PRXL2B (Prostamide/prostaglandin F synthase), Sus scrofa [A9CQL8]

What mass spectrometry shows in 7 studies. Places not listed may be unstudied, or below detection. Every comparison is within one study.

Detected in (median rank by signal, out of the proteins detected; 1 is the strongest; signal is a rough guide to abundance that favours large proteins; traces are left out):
longissimus dorsi muscle; #460 of 5100 (1 study)
cerebral cortex; #1100 of 4600 (1 study)
caudate nucleus; #1400 of 5100 (1 study)
skeletal muscle (thigh); #870 of 1700 (1 study)
skeletal muscle; #990 of 2100 (3 studies, 440 to 1400)
skeletal muscle (upper arm); #980 of 1600 (1 study)
left ventricle; #2600 of 5000 (1 study)
right ventricle; #2600 of 5000 (1 study)
heart left ventricle; #2200 of 3500 (1 study)
left atrium; #3100 of 5200 (1 study)
right atrium; #3200 of 5200 (1 study)

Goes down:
6 months vs 0 months old, large-body Lijiang pigs [longissimus dorsi muscle of large-body Lijiang pigs]: 2.2x (n=3)
6 months vs 0 months old, small-body Lijiang pigs [longissimus dorsi muscle of small-body Lijiang pigs]: 2.8x (n=3)